## Dnajb2 (DnaJ heat shock protein family (Hsp40) member B2), Rattus norvegicus

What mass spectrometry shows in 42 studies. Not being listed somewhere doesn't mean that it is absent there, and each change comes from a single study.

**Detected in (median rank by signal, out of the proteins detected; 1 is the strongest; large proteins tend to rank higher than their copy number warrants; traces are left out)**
cerebellar white matter | rank 1200 of 4900 (1 study)
cerebellum molecular layer | rank 1300 of 5100 (1 study)
cerebral cortex | rank 1300 of 3900 (1 study)
testis | rank 1700 of 5600 (1 study)
neurointermediate lobe of pituitary | rank 2200 of 7400 (2 studies, 1900 to 2600)
brain | rank 1700 of 3900 (3 studies, 1600 to 2000)
urine | rank 1300 of 1900 (1 study)
kidney tubules | rank 2300 of 5900 (1 study)
neocortex | rank 1800 of 3300 (1 study)
spinal cord | rank 2600 of 6700 (2 studies, 2200 to 2900)
hippocampus | rank 2200 of 4600 (8 studies, middle half 1900 to 2700)
spermatids | rank 2200 of 4200 (1 study)
medial amygdala | rank 2300 of 4500 (1 study)
lung | rank 3000 of 7600 (2 studies, 2000 to 4000)
submandibular gland | rank 2500 of 4700 (1 study)
spermatocytes | rank 2400 of 4300 (1 study)
heart | rank 2500 of 4400 (5 studies, 1400 to 3400)
heart left ventricle | rank 2300 of 3600 (2 studies, 2200 to 2300)
skeletal muscle | rank 2200 of 3400 (1 study)
kidney | rank 3100 of 6500 (2 studies, 2600 to 3600)
right ventricle | rank 2900 of 5300 (1 study)
cardiomyocytes | rank 2800 of 4700 (2 studies, 2000 to 3500)
left ventricle | rank 3000 of 5400 (1 study)
INS-1E cells | rank 4100 of 10000 (1 study)
cortical neurons | rank 2900 of 4700 (1 study)
PC12 cells | rank 2600 of 3900 (1 study)
frontal cortex | rank 3200 of 5800 (2 studies, 2800 to 3600)
Sertoli cells | rank 2800 of 4400 (1 study)
liver | rank 2700 of 4100 (3 studies, 2100 to 3200)
left atrium | rank 3300 of 5600 (1 study)
right atrium | rank 3500 of 5700 (1 study)
glomerulus | rank 4100 of 6200 (1 study)
bone marrow mesenchymal stromal cells | rank 5000 of 7300 (1 study)

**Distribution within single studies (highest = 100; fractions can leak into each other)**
fractions of INS-1E cells: cytoplasm 100, nucleus 57, whole 43, membranes 42

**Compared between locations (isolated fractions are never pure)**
Rattus norvegicus INS-1E cells; cytoplasm vs total lysate: 1.7x higher (n=3)
Rattus norvegicus; testis vs kidney: 1.9x higher (n=4)